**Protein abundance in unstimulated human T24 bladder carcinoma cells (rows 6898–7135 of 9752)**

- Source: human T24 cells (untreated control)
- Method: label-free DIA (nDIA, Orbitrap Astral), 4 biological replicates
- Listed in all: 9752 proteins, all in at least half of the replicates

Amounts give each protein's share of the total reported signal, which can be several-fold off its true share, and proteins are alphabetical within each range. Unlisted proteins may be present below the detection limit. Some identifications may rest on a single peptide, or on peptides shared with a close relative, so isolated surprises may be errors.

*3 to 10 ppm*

| Gene name | Accession | Protein name |
| --- | --- | --- |
| ABCC11 | Q96J66 | ATP-binding cassette sub-family C member 11 |
| ABHD5 | Q8WTS1 | 1-acylglycerol-3-phosphate O-acyltransferase ABHD5 |
| ADAMTS12 | P58397 | A disintegrin and metalloproteinase with thrombospondin motifs 12 |
| ADAMTS5 | Q9UNA0 | A disintegrin and metalloproteinase with thrombospondin motifs 5 |
| ADPRM | Q3LIE5 | Manganese-dependent ADP-ribose/CDP-alcohol diphosphatase |
| AMOTL2 | Q9Y2J4 | Angiomotin-like protein 2 |
| ARF1 | P84077 | ADP-ribosylation factor 1 |
| ARHGEF16 | Q5VV41 | Rho guanine nucleotide exchange factor 16 |
| ARSK | Q6UWY0 | Arylsulfatase K |
| ASB3 | Q9Y575 | Ankyrin repeat and SOCS box protein 3 |
| ASH1L | Q9NR48 | Histone-lysine N-methyltransferase ASH1L |
| ATF6B | Q99941 | Cyclic AMP-dependent transcription factor ATF-6 beta |
| ATP13A3 | Q9H7F0 | Polyamine-transporting ATPase 13A3 |
| ATXN7 | O15265 | Ataxin-7 |
| B4GALT5 | O43286 | Beta-1,4-galactosyltransferase 5 |
| BMP1 | P13497 | Bone morphogenetic protein 1 |
| BOK | Q9UMX3 | Bcl-2-related ovarian killer protein |
| BRCA1 | P38398 | Breast cancer type 1 susceptibility protein |
| BRPF3 | Q9ULD4 | Bromodomain and PHD finger-containing protein 3 |
| BRWD3 | Q6RI45 | Bromodomain and WD repeat-containing protein 3 |
| BTG1 | P62324 | Protein BTG1 |
| BUB1 | O43683 | Mitotic checkpoint serine/threonine-protein kinase BUB1 |
| C19orf47 | Q8N9M1 | Uncharacterized protein C19orf47 |
| CASTOR1 | Q8WTX7 | Cytosolic arginine sensor for mTORC1 subunit 1 |
| CCDC71 | Q8IV32 | Coiled-coil domain-containing protein 71 |
| CCDC71L | Q8N9Z2 | Coiled-coil domain-containing protein 71L |
| CCDC85C | A6NKD9 | Coiled-coil domain-containing protein 85C |
| CD74 | P04233 | HLA class II histocompatibility antigen gamma chain |
| CDK5RAP2 | Q96SN8 | CDK5 regulatory subunit-associated protein 2 |
| CDPF1 | Q6NVV7 | Cysteine-rich DPF motif domain-containing protein 1 |
| CEL | P19835 | Bile salt-activated lipase |
| CENATAC | Q86UT8 | Centrosomal AT-AC splicing factor |
| CENPE | Q02224 | Centromere-associated protein E |
| CENPT | Q96BT3 | Centromere protein T |
| CEP295 | Q9C0D2 | Centrosomal protein of 295 kDa |
| CEP85 | Q6P2H3 | Centrosomal protein of 85 kDa |
| CFAP91 | Q7Z4T9 | Cilia- and flagella-associated protein 91 |
| CLCN6 | P51797 | H(+)/Cl(-) exchange transporter 6 |
| CLGN | O14967 | Calmegin |
| CLK2 | P49760 | Dual specificity protein kinase CLK2 |
| CLMP | Q9H6B4 | CXADR-like membrane protein |
| CLN3 | Q13286 | Battenin |
| CNTLN | Q9NXG0 | Centlein |
| COL7A1 | Q02388 | Collagen alpha-1(VII) chain |
| COX19 | Q49B96 | Cytochrome c oxidase assembly protein COX19 |
| CRLS1 | Q9UJA2 | Cardiolipin synthase (CMP-forming) |
| CWC25 | Q9NXE8 | Pre-mRNA-splicing factor CWC25 homolog |
| DAAM1 | Q9Y4D1 | Disheveled-associated activator of morphogenesis 1 |
| DCAF10 | Q5QP82 | DDB1- and CUL4-associated factor 10 |
| DCP2 | Q8IU60 | m7GpppN-mRNA hydrolase |
| DENND5B | Q6ZUT9 | DENN domain-containing protein 5B |
| DGKH | Q86XP1 | Diacylglycerol kinase eta |
| DIPK2A | Q8NDZ4 | Divergent protein kinase domain 2A |
| DPH6 | Q7L8W6 | Diphthine--ammonia ligase |
| DPY19L3 | Q6ZPD9 | Protein C-mannosyl-transferase DPY19L3 |
| DROSHA | Q9NRR4 | Ribonuclease 3 |
| DTL | Q9NZJ0 | Denticleless protein homolog |
| DYRK2 | Q92630 | Dual specificity tyrosine-phosphorylation-regulated kinase 2 |
| EDRF1 | Q3B7T1 | Erythroid differentiation-related factor 1 |
| EFEMP1 | Q12805 | EGF-containing fibulin-like extracellular matrix protein 1 |
| EFNB2 | P52799 | Ephrin-B2 |
| EIF4EBP2 | Q13542 | Eukaryotic translation initiation factor 4E-binding protein 2 |
| EME1 | Q96AY2 | Structure-specific endonuclease subunit EME1 |
| ENTPD6 | O75354 | Ectonucleoside triphosphate diphosphohydrolase 6 |
| EPPK1 | P58107 | Epiplakin |
| ESRRB | O95718 | Steroid hormone receptor ERR2 |
| EVI5 | O60447 | Ecotropic viral integration site 5 protein homolog |
| EVL | Q9UI08 | Ena/VASP-like protein |
| EXTL3 | O43909 | Exostosin-like 3 |
| FAM76B | Q5HYJ3 | Protein FAM76B |
| FANCG | O15287 | Fanconi anemia group G protein |
| FBXL15 | Q9H469 | F-box/LRR-repeat protein 15 |
| FBXO21 | O94952 | F-box only protein 21 |
| FBXW11 | Q9UKB1 | F-box/WD repeat-containing protein 11 |
| FGFR1OP2 | Q9NVK5 | FGFR1 oncogene partner 2 |
| FHIP2B | Q86V87 | FHF complex subunit HOOK-interacting protein 2B |
| FKRP | Q9H9S5 | Ribitol 5-phosphate transferase FKRP |
| FPGT | O14772 | Fucose-1-phosphate guanylyltransferase |
| FRMD4A | Q9P2Q2 | FERM domain-containing protein 4A |
| GALNT4 | Q8N4A0 | Polypeptide N-acetylgalactosaminyltransferase 4 |
| GAS2L1 | Q99501 | GAS2-like protein 1 |
| GDE1 | Q9NZC3 | Glycerophosphodiester phosphodiesterase 1 |
| GPAM | Q9HCL2 | Glycerol-3-phosphate acyltransferase 1, mitochondrial |
| GTPBP3 | Q969Y2 | 5-taurinomethyluridine-[tRNA] synthase subunit GTPB3, mitochondrial |
| HAUS2 | Q9NVX0 | HAUS augmin-like complex subunit 2 |
| HERC3 | Q15034 | Probable E3 ubiquitin-protein ligase HERC3 |
| HOMER1 | Q86YM7 | Homer protein homolog 1 |
| HOXB9 | P17482 | Homeobox protein Hox-B9 |
| IFIH1 | Q9BYX4 | Interferon-induced helicase C domain-containing protein 1 |
| IFT22 | Q9H7X7 | Intraflagellar transport protein 22 homolog |
| IGFBP5 | P24593 | Insulin-like growth factor-binding protein 5 |
| IGFBP6 | P24592 | Insulin-like growth factor-binding protein 6 |
| IP6K1 | Q92551 | Inositol hexakisphosphate kinase 1 |
| IQSEC1 | Q6DN90 | IQ motif and SEC7 domain-containing protein 1 |
| ISG20L2 | Q9H9L3 | Interferon-stimulated 20 kDa exonuclease-like 2 |
| JADE1 | Q6IE81 | Protein Jade-1 |
| JAM3 | Q9BX67 | Junctional adhesion molecule C |
| KANSL3 | Q9P2N6 | KAT8 regulatory NSL complex subunit 3 |
| KAT2A | Q92830 | Histone acetyltransferase KAT2A |
| KHNYN | O15037 | Protein KHNYN |
| KLHDC8A | Q8IYD2 | Kelch domain-containing protein 8A |
| KLHL42 | Q9P2K6 | Kelch-like protein 42 |
| LAMP3 | Q9UQV4 | Lysosome-associated membrane glycoprotein 3 |
| LHPP | Q9H008 | Phospholysine phosphohistidine inorganic pyrophosphate phosphatase |
| LRP8 | Q14114 | Low-density lipoprotein receptor-related protein 8 |
| MAGI1 | Q96QZ7 | Membrane-associated guanylate kinase, WW and PDZ domain-containing protein 1 |
| MAMDC2 | Q7Z304 | MAM domain-containing protein 2 |
| MANEA | Q5SRI9 | Glycoprotein endo-alpha-1,2-mannosidase |
| MAPKBP1 | O60336 | Mitogen-activated protein kinase-binding protein 1 |
| MARVELD1 | Q9BSK0 | MARVEL domain-containing protein 1 |
| METTL9 | Q9H1A3 | Protein-L-histidine N-pros-methyltransferase |
| MEX3B | Q6ZN04 | RNA-binding protein MEX3B |
| MFSD1 | Q9H3U5 | Lysosomal dipeptide transporter MFSD1 |
| MGAT5 | Q09328 | Alpha-1,6-mannosylglycoprotein 6-beta-N-acetylglucosaminyltransferase A |
| MSL1 | Q68DK7 | Male-specific lethal 1 homolog |
| MTF2 | Q9Y483 | Metal-response element-binding transcription factor 2 |
| MTMR4 | Q9NYA4 | Phosphatidylinositol-3,5-bisphosphate 3-phosphatase MTMR4 |
| MTX3 | Q5HYI7 | Metaxin-3 |
| MYH1 | P12882 | Myosin-1 |
| MYSM1 | Q5VVJ2 | Deubiquitinase MYSM1 |
| NAA38 | Q9BRA0 | N-alpha-acetyltransferase 38, NatC auxiliary subunit |
| NBDY | A0A0U1RRE5 | Negative regulator of P-body association |
| NEO1 | Q92859 | Neogenin |
| NGRN | Q9NPE2 | Neugrin |
| NHEJ1 | Q9H9Q4 | Non-homologous end-joining factor 1 |
| NHS | Q6T4R5 | Actin remodeling regulator NHS |
| NKIRAS1 | Q9NYS0 | NF-kappa-B inhibitor-interacting Ras-like protein 1 |
| OBI1 | Q5W0B1 | ORC ubiquitin ligase 1 |
| ODF2 | Q5BJF6 | Outer dense fiber protein 2 |
| PAAT | Q9H8K7 | ATPase PAAT |
| PAN2 | Q504Q3 | PAN2-PAN3 deadenylation complex catalytic subunit PAN2 |
| PAN3 | Q58A45 | PAN2-PAN3 deadenylation complex subunit PAN3 |
| PANX1 | Q96RD7 | Pannexin-1 |
| PARP16 | Q8N5Y8 | Protein mono-ADP-ribosyltransferase PARP16 |
| PASK | Q96RG2 | PAS domain-containing serine/threonine-protein kinase |
| PATJ | Q8NI35 | InaD-like protein |
| PCGF6 | Q9BYE7 | Polycomb group RING finger protein 6 |
| PDCD1LG2 | Q9BQ51 | Programmed cell death 1 ligand 2 |
| PEX12 | O00623 | Peroxisome assembly protein 12 |
| PGS1 | Q32NB8 | CDP-diacylglycerol--glycerol-3-phosphate 3-phosphatidyltransferase, mitochondrial |
| PIAS1 | O75925 | E3 SUMO-protein ligase PIAS1 |
| PIK3C2B | O00750 | Phosphatidylinositol 4-phosphate 3-kinase C2 domain-containing subunit beta |
| PIMREG | Q9BSJ6 | Protein PIMREG |
| PKIG | Q9Y2B9 | cAMP-dependent protein kinase inhibitor gamma |
| PLXNA3 | P51805 | Plexin-A3 |
| POT1 | Q9NUX5 | Protection of telomeres protein 1 |
| POTEI | P0CG38 | POTE ankyrin domain family member I |
| PPP1R37 | O75864 | Protein phosphatase 1 regulatory subunit 37 |
| PPP2CB | P62714 | Serine/threonine-protein phosphatase 2A catalytic subunit beta isoform |
| PRDM2 | Q13029 | PR domain zinc finger protein 2 |
| PREX1 | Q8TCU6 | Phosphatidylinositol 3,4,5-trisphosphate-dependent Rac exchanger 1 protein |
| PRKD3 | O94806 | Serine/threonine-protein kinase D3 |
| PRR11 | Q96HE9 | Proline-rich protein 11 |
| PTK2B | Q14289 | Protein-tyrosine kinase 2-beta |
| PUS3 | Q9BZE2 | tRNA pseudouridine(38/39) synthase |
| PXDC1 | Q5TGL8 | PX domain-containing protein 1 |
| R3HDM1 | Q15032 | R3H domain-containing protein 1 |
| R3HDM2 | Q9Y2K5 | R3H domain-containing protein 2 |
| RAB11FIP2 | Q7L804 | Rab11 family-interacting protein 2 |
| RAB29 | O14966 | Ras-related protein Rab-7L1 |
| RAD17 | O75943 | Cell cycle checkpoint protein RAD17 |
| RALGAPA2 | Q2PPJ7 | Ral GTPase-activating protein subunit alpha-2 |
| RASSF1 | Q9NS23 | Ras association domain-containing protein 1 |
| RAVER2 | Q9HCJ3 | Ribonucleoprotein PTB-binding 2 |
| RBBP8 | Q99708 | DNA endonuclease RBBP8 |
| RBL1 | P28749 | Retinoblastoma-like protein 1 |
| RBM45 | Q8IUH3 | RNA-binding protein 45 |
| REL | Q04864 | Proto-oncogene c-Rel |
| RESF1 | Q9HCM1 | Retroelement silencing factor 1 |
| RGS20 | O76081 | Regulator of G-protein signaling 20 |
| RHOB | P62745 | Rho-related GTP-binding protein RhoB |
| RIC1 | Q4ADV7 | Guanine nucleotide exchange factor subunit RIC1 |
| RLIG1 | Q8N999 | RNA ligase 1 |
| RMI1 | Q9H9A7 | RecQ-mediated genome instability protein 1 |
| RNF187 | Q5TA31 | E3 ubiquitin-protein ligase RNF187 |
| RPUSD4 | Q96CM3 | Pseudouridylate synthase RPUSD4, mitochondrial |
| RSPH10B2/RSPH10B | B2RC85 | Radial spoke head 10 homolog B2 |
| SCAI | Q8N9R8 | Protein SCAI |
| SCNM1 | Q9BWG6 | Sodium channel modifier 1 |
| SEPSECS | Q9HD40 | O-phosphoseryl-tRNA(Sec) selenium transferase |
| SESTD1 | Q86VW0 | SEC14 domain and spectrin repeat-containing protein 1 |
| SGO2 | Q562F6 | Shugoshin 2 |
| SHFL | Q9NUL5 | Shiftless antiviral inhibitor of ribosomal frameshifting protein |
| SLC25A52 | Q3SY17 | Mitochondrial nicotinamide adenine dinucleotide transporter SLC25A52 |
| SLC27A2 | O14975 | Long-chain fatty acid transport protein 2 |
| SLC67A1 | Q96BI1 | Solute carrier family 67 member A1 |
| SMIM13 | P0DJ93 | Small integral membrane protein 13 |
| SPIN2B | Q9BPZ2 | Spindlin-2B |
| SPRY4 | Q9C004 | Protein sprouty homolog 4 |
| SREK1IP1 | Q8N9Q2 | Protein SREK1IP1 |
| ST7 | Q9NRC1 | Suppressor of tumorigenicity 7 protein |
| STARD3 | Q14849 | StAR-related lipid transfer protein 3 |
| STMN3 | Q9NZ72 | Stathmin-3 |
| STRADA | Q7RTN6 | STE20-related kinase adapter protein alpha |
| STYX | Q8WUJ0 | Serine/threonine/tyrosine-interacting protein |
| TADA1 | Q96BN2 | Transcriptional adapter 1 |
| TADA2A | O75478 | Transcriptional adapter 2-alpha |
| TAF1 | P21675 | Transcription initiation factor TFIID subunit 1 |
| TAF1C | Q15572 | TATA box-binding protein-associated factor RNA polymerase I subunit C |
| TBC1D8B | Q0IIM8 | TBC1 domain family member 8B |
| TCTN2 | Q96GX1 | Tectonic-2 |
| TENM3 | Q9P273 | Teneurin-3 |
| TENT2 | Q6PIY7 | Poly(A) RNA polymerase GLD2 |
| TGFBI | Q15582 | Transforming growth factor-beta-induced protein ig-h3 |
| TICAM2 | Q86XR7 | TIR domain-containing adapter molecule 2 |
| TLK1 | Q9UKI8 | Serine/threonine-protein kinase tousled-like 1 |
| TMEM120A | Q9BXJ8 | Transmembrane protein 120A |
| TMEM132A | Q24JP5 | Transmembrane protein 132A |
| TMEM184C | Q9NVA4 | Transmembrane protein 184C |
| TMEM237 | Q96Q45 | Transmembrane protein 237 |
| TMEM259 | Q4ZIN3 | Membralin |
| TMEM38B | Q9NVV0 | Trimeric intracellular cation channel type B |
| TMUB2 | Q71RG4 | Transmembrane and ubiquitin-like domain-containing protein 2 |
| TNIK | Q9UKE5 | TRAF2 and NCK-interacting protein kinase |
| TNRC6A | Q8NDV7 | Trinucleotide repeat-containing gene 6A protein |
| TOR2A | Q5JU69 | Torsin-2A |
| TROAP | Q12815 | Tastin |
| TTC7B | Q86TV6 | Tetratricopeptide repeat protein 7B |
| TUSC3 | Q13454 | Dolichyl-diphosphooligosaccharide--protein glycosyltransferase subunit TUSC3 |
| TWNK | Q96RR1 | Twinkle mtDNA helicase |
| UNC13B | O14795 | Protein unc-13 homolog B |
| USP20 | Q9Y2K6 | Ubiquitin carboxyl-terminal hydrolase 20 |
| WASF1 | Q92558 | Actin-binding protein WASF1 |
| WDR59 | Q6PJI9 | GATOR2 complex protein WDR59 |
| WDTC1 | Q8N5D0 | WD and tetratricopeptide repeats protein 1 |
| WHR1 | P49842 | Winged helix repair factor 1 |
| YBEY | P58557 | Endoribonuclease YbeY |
| ZBTB1 | Q9Y2K1 | Zinc finger and BTB domain-containing protein 1 |
| ZBTB11 | O95625 | Zinc finger and BTB domain-containing protein 11 |
| ZBTB2 | Q8N680 | Zinc finger and BTB domain-containing protein 2 |
| ZCCHC10 | Q8TBK6 | Zinc finger CCHC domain-containing protein 10 |
| ZDHHC3 | Q9NYG2 | Palmitoyltransferase ZDHHC3 |
| ZFAND2B | Q8WV99 | AN1-type zinc finger protein 2B |
| ZFAND6 | Q6FIF0 | AN1-type zinc finger protein 6 |
| ZFP64 | Q9NTW7 | Zinc finger protein 64 |
| ZFY | P08048 | Zinc finger Y-chromosomal protein |
| ZNF580 | Q9UK33 | Zinc finger protein 580 |
| ZNF787 | Q6DD87 | Zinc finger protein 787 |